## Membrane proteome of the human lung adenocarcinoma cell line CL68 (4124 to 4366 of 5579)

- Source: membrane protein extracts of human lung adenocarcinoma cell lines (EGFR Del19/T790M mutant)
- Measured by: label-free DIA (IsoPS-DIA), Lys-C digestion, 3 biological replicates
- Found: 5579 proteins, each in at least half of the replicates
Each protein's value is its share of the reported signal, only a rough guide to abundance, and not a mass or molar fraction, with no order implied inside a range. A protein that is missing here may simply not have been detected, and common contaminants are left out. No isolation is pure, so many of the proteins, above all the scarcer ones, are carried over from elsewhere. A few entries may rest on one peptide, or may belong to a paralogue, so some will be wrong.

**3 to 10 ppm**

- AAR2
- ABHD16A
- ABHD2
- ADCY6
- AHCTF1
- AKR7A2
- ALDH5A1
- AMFR
- APPL2
- AQP5
- ARHGAP18
- ARHGEF16
- ARL4C
- ARPC1A
- ARRB1
- ARRDC1
- ASL
- ATF6
- ATRN
- ATXN2L
- AVL9
- B3GLCT
- BAZ1B
- BCAT2
- BCR
- BECN1
- BNIP2
- C2CD2L
- CAMK2B/CAMK2G
- CBX4
- CDC23
- CDC45
- CDK5RAP1
- CDKN2AIP
- CDS2
- CEP55
- CHERP
- CHID1
- CIAPIN1
- CKB
- CLASP1
- CLCN2
- CNEP1R1
- COG2
- COG3
- COG4
- CPNE5
- CSF2RA
- CSRP1
- CTPS2
- CTR9
- DENND10
- DENND4C
- DNAJC9
- DOCK11
- DYNC1I2
- ECT2
- EED
- EIF2B1
- EIF2B2
- EIF2B5
- EIF4B
- EIF4G3
- ELAVL1
- ELMO1
- ENOPH1
- ERC1
- EXPH5
- FAM83A
- FAM83F
- FBXO28
- FERMT1
- FMC1
- FXYD5
- GABARAP
- GDI1
- GOLPH3L
- GORASP2
- GRIPAP1
- GTF2H2/GTF2H2C
- GTF3C3
- GTPBP8
- GUCD1
- GUCY1B1
- HEXIM1
- HPGD
- ITPA
- JOSD1
- KCNK5
- KCNQ5
- KDM2A
- KIFC3
- KLRG2
- L1CAM
- LAMA3
- LARP1
- LARP4
- LRRC4B
- LSM4
- MAB21L4
- MAP1B
- MAP3K11
- MAPK13
- MAPK9
- MARVELD2
- ME1
- MEPCE
- METTL17
- MORC2
- MPDZ
- MRC2
- MRPL30
- MRPS18B
- MRPS24
- MTG2
- MTREX
- MYCBP2
- NACA2
- NCAPD3
- NCAPG
- NCMAP
- NDUFS6
- NDUFV2
- NECTIN1
- NGDN
- NIPA1
- NIPBL
- NMI
- NOP14
- NOSIP
- NT5DC3
- NUDT16L1
- NUP85
- OSBPL11
- OSBPL9
- PANK4
- PCDHB13
- PCGF2
- PCMT1
- PCNT
- PDCD10
- PDCD4
- PDK1
- PEA15
- PELO
- PET117
- PEX12
- PEX5
- PGAM2/PGAM1
- PGAM5
- PGM3
- PIR
- PLA2G7
- PNPLA8
- POLDIP3
- POLR2G
- PPP2R5A
- PPWD1
- PRCP
- PRIM1
- PRRC1
- PSIP1
- PTGES
- PTPN23
- PTPRZ1
- RAPGEF6
- RBM17
- RIDA
- RIPOR1
- RNASEH1
- RNF170
- ROCK1
- ROCK2
- RPTOR
- RSU1
- SAP18
- SARAF
- SART3
- SDC2
- SEC23IP
- SEC24B
- SEMA6A
- SERINC5
- SERPINE1
- SH3GL1/SH3GL2
- SLC25A23
- SLC5A6
- SLITRK4
- SMARCA2
- SMARCC1
- SMARCC2
- SMARCE1
- SMIM12
- SNX5
- SOS2
- SPTLC3
- ST3GAL2
- STAT2
- SYAP1
- SYK
- TAOK3
- TARBP1
- TBC1D10B
- TBC1D24
- TFCP2/TFCP2L1
- TFIP11
- TGFBR3
- THG1L
- THOC1
- THUMPD1
- TIA1
- TIAM1
- TJP3
- TMC7
- TMEM169
- TMEM40
- TMF1
- TMPRSS11E
- TNFRSF1A
- TOP2B
- TRAF7
- TRAPPC10
- TRUB1
- TXLNG
- TXN2
- URB2
- USP19
- USP30
- USP6NL
- UTP23
- UTP3
- VAV1
- VIRMA
- VPS26B
- VPS52
- VPS54
- WASHC2A
- WDFY1
- XPO4
- YTHDF1
- ZCRB1
- ZFYVE21
- ZMYM2